## CA1, Carbonic anhydrase in Macaca mulatta [F7CLQ5]

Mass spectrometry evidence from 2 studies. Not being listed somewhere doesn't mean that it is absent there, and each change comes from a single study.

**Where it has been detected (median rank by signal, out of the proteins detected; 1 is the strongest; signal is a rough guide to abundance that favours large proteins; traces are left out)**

femoral vein; rank 89 of 3300 (1 study)
femoral artery; rank 170 of 3500 (1 study)
spleen; rank 310 of 6400 (1 study)
lung; rank 400 of 6200 (1 study)
carotid artery; rank 450 of 4500 (1 study)
facial skin; rank 500 of 3400 (1 study)
thyroid gland; rank 780 of 5000 (1 study)
cecum; rank 900 of 6500 (1 study)
thymus; rank 1000 of 6800 (1 study)
adrenal gland; rank 1000 of 7100 (1 study)
ileocecum; rank 910 of 5300 (1 study)
aortic arch; rank 880 of 4800 (1 study)
kidney; rank 1000 of 5900 (1 study)
pituitary gland; rank 1200 of 7200 (1 study)
primary visual cortex; rank 520 of 1200 (1 study)
entorhinal cortex; rank 550 of 1300 (1 study)
liver; rank 1100 of 4900 (1 study)
heart; rank 940 of 3300 (1 study)
uterus; rank 1300 of 4800 (1 study)
skeletal muscle; rank 930 of 2000 (1 study)
pancreas; rank 1600 of 5300 (1 study)
hypothalamus; rank 2100 of 6100 (1 study)
fallopian tube; rank 2100 of 6400 (1 study)
ovary; rank 1800 of 4400 (1 study)
stomach; rank 2200 of 6600 (1 study)
skin of back; rank 2000 of 5300 (1 study)
hippocampus; rank 2200 of 5800 (1 study)
duodenum; rank 2300 of 5900 (1 study)
superior temporal gyrus; rank 2500 of 6000 (1 study)
supramarginal gyrus; rank 2600 of 6200 (1 study)
frontal pole; rank 2600 of 6000 (1 study)

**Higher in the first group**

elderly (23-27 years) vs juvenile (3 years), in ovary of female rhesus macaques: 11-fold (n=4)
elderly (23-27 years) vs young adult (7-8 years), in ovary of female rhesus macaques: 4.9-fold (n=4)